## Oryza sativa Non-specific lipid transfer protein-like 1 (LTPL1) [Q6ASY2]

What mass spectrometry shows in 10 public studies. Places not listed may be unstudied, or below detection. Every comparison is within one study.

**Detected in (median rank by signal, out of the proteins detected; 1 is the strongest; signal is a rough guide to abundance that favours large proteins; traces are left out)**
• seedling: #110 of 4200 (1 study)
• leaf: #620 of 4500 (8 studies, middle half 300 to 960)
• leaf (Oryza sativa with Schizotetranychus oryzae): #300 of 510 (1 study)
• leaf (Oryza sativa with Magnaporthe oryzae): #930 of 2300 (1 study)
• seed: #2200 of 6000 (1 study)
• shoot: #2200 of 4300 (1 study)
• shoot (Oryza sativa with Rhizoctonia solani): #2200 of 4300 (1 study)

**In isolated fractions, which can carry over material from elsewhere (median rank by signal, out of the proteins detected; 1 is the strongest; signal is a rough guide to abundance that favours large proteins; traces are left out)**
• shoot, extracellular vesicles: #76 of 3900 (1 study)
• shoot, extracellular vesicles (Oryza sativa with Rhizoctonia solani): #91 of 3300 (1 study)

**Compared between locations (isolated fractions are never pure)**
• seed vs leaf, in Oryza sativa: 2.5-fold lower (n=3)